**Nucleotides and related metabolites in white adipose tissue of sedentary adult female F344 rats**

White adipose tissue was collected from female Fischer 344 rats that were about six months old at the start of the study and served as sedentary controls for an eight-week treadmill endurance training program. The controls were placed on a stationary treadmill for 15 minutes a day, five days a week, to match the handling of the trained rats. A targeted mass spectrometry panel measured nucleotides, nucleobases, nucleosides and cofactors such as NAD+ and NADP+.

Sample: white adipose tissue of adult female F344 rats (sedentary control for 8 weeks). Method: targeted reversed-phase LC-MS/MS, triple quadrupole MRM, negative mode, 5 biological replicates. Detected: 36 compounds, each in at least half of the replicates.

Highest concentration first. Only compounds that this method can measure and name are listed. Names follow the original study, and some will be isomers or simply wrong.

- ATP
- Adenine
- NAD+
- ADP
- UDP-galactose
- GTP
- UTP
- AMP
- CTP
- GDP
- UMP
- NADP+
- IMP
- UDP
- Hypoxanthine
- GDP-mannose
- GMP
- Guanosine
- NMN
- ADP-ribose
- CMP
- CDP
- PRPP
- NADPH
- dCTP
- dTTP
- S-Adenosylhomocysteine
- Guanine
- dATP
- NaMN
- 5'-Methylthioadenosine
- ZMP
- NADH
- S-AMP
- XMP
- AICAR

ATP is the largest share, well above ADP and AMP, with adenine, NAD+ and UDP-galactose also among the highest. Adenine nucleotide ratios and free bases are sensitive to the time between dissection and freezing, so they may partly reflect post-mortem breakdown.